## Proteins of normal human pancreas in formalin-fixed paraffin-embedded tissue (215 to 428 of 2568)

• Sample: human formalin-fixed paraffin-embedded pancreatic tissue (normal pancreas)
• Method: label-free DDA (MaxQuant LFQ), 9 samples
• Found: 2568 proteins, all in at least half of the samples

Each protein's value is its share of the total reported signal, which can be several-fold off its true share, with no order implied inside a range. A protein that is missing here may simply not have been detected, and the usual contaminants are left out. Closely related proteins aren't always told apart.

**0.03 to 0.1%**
A2M; AARS1; ACAA2; ACLY; ACTN1; ACTR3; AHCY; AHNAK.
AIFM1; AK2; AKR7A3; ALDH18A1; ALDH2; ALDH7A1; ALDH9A1; ANPEP.
AOX1; APOA1; ARCN1; ARF1/ARF3; ARF4; ARF5; ARHGDIA; ATP2A2.
ATP5PO; BCAT2; CA2; CALM3/CALM2/CALM1; CAND1; CAP1; CAPN1; CAPNS1.
CAT; CCT3; CCT4; CCT5; CCT6A; CCT7; CCT8; CFL1.
COL6A1; COL6A2; COPB2; COPG1; COX2; COX4I1; CS; CTNNA1.
CTSD; CYB5A; CYB5R3; DARS1; DDAH1; DDT/DDTL; DDX1; DDX17.
DDX39B; DDX3X; DECR1; DEFA3/DEFA1; DHX9; DLD; DPEP1; DPYSL2.
ECH1; EEF1B2; EIF2S1; EIF2S3/EIF2S3B; EIF3A; EIF4A1; EIF4A3; EML4.
ERP44; ETFA; ETFB; EZR; FARSB; FGA; FGB; FGG.
FH; GARS1; GCN1; GSN; H1-0; H1-5; HADHB; HBD.
HIBCH; HMGB1/HMGB1P1; HNRNPA1; HNRNPA3; HNRNPC; HNRNPD; HNRNPR; HP.
HP1BP3; HSD17B10; HSPE1; IARS1; IDH1; IGK@; ILF3; IMMT.
IQGAP2; KARS1; KPNB1; LGALS1; LMAN2; LMNB2; LRPPRC; LTA4H.
MAP4; MATR3; MDH1; MOGS; MYL6; MYO1C; NANS; NCL.
NDUFS1; NIBAN1; NNT; NOMO1; NONO; NPM1; NSF; NUCB2.
OGDH; PA2G4; PABPC1; PABPC4; PARP1; PBLD; PCBP1; PCBP2.
PCK2; PFN1; PHB1; PNLIPRP1; PPP2R1A; PRDX3; PRDX5; PRKCSH.
PTBP1; PYCR1; QARS1; RAB2A; RAB3D; RPL11; RPL13A/RPL13AP3; RPL19.
RPL22; RPL24; RPL26/RPL26L1; RPL27; RPL29; RPL30; RPL34; RPL35.
RPL35A; RPL36; RPS10; RPS15; RPS17; RPS21; RPS24; RPS26/RPS26P11.
RPS27; RPS28; RTCB; SARS1; SDHA; SEC22B; SEC23B; SEC61A1.
SELENBP1; SERPINA1; SERPINB6; SHMT2; SLC25A3; SOD1; SPINK1; SRPRA.
SRPRB; SSR4; TAGLN; TAGLN2; TALDO1; TARS1; TBC1D15; TBL2.
TCP1; TLN1; TMED9; TMEM214; TMEM97; TMT1A; TPM2; TPSAB1/TPSB2.
TUBB2A; TXNDC5; UFL1; UGGT1; UQCRC1; UQCRC2; USO1; XPNPEP1.
XRCC5; XRCC6; YARS1; YWHAB; YWHAQ; YWHAZ.